# Proteome of CPSF6-knockdown human U-2 OS osteosarcoma cells grown at 39 °C versus 37 °C

CPSF6 is a subunit of the cleavage factor Im complex, which steers 3′-end processing toward distal polyadenylation sites. Its loss shortens many 3′ UTRs. Human U-2 OS cells were transduced with a lentiviral shRNA against CPSF6, moved to a warmer or standard culture temperature five days later, and harvested after four more days. The study asks how the circadian clock keeps its period stable across temperatures, a property called temperature compensation.

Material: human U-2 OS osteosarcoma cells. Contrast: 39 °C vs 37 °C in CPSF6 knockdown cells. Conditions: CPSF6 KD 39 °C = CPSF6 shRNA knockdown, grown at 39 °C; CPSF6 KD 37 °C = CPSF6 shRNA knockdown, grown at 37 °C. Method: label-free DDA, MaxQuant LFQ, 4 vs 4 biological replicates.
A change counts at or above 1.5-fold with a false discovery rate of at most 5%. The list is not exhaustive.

Of 4241 proteins compared, 3 were higher and 8 lower in “CPSF6 KD 39 °C” than in “CPSF6 KD 37 °C”.

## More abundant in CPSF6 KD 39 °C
* ZWINT – Outer kinetochore KNL1 complex subunit ZWINT | 3.8-fold, 2/2 agree
* STT3B – Dolichyl-diphosphooligosaccharide--protein glycosyltransferase subunit STT3B | 1.6-fold, 4/4 agree
* GOLT1B – Vesicle transport protein GOT1B | 1.6-fold, 4/4 agree

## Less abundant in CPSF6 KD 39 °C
* DHFR – Dihydrofolate reductase | 2.3-fold, 4/4 agree
* USP34 – Ubiquitin carboxyl-terminal hydrolase 34 | 1.9-fold, 4/4 agree
* NOP10 – H/ACA ribonucleoprotein complex subunit 3 | 1.8-fold, 2/2 agree
* CIRBP – Cold-inducible RNA-binding protein | 1.8-fold, 4/4 agree
* VRK1 – Serine/threonine-protein kinase VRK1 | 1.7-fold, 4/4 agree
* TYMS – Thymidylate synthase | 1.6-fold, 4/4 agree
* FANCI – Fanconi anemia group I protein | 1.6-fold, 4/4 agree
* SRSF5 – Serine/arginine-rich splicing factor 5 | 1.5-fold, 4/4 agree

Cold-inducible RNA-binding protein (CIRBP) is lower at 39 °C, as expected for a protein induced by mild cold. Several proteins tied to DNA synthesis and proliferation are also lower in the warmer cells, among them dihydrofolate reductase, thymidylate synthase, VRK1 and FANCI. The kinetochore protein ZWINT shows the largest rise.